## Pseudomonas putida hflC Protein HflC

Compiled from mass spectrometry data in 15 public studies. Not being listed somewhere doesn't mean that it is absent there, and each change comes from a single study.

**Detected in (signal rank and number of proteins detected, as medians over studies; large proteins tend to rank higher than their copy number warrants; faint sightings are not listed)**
cultured cells | no. 250 of 2000 (14 studies, middle half 220 to 280)

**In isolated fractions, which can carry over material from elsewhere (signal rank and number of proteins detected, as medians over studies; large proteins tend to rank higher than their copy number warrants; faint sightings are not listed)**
cultured cells, membranes | no. 110 of 2400 (1 study)

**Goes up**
acetate vs glucose as carbon source — Pseudomonas putida KT2440 wild-type strain cultures — 1.9x (n=3)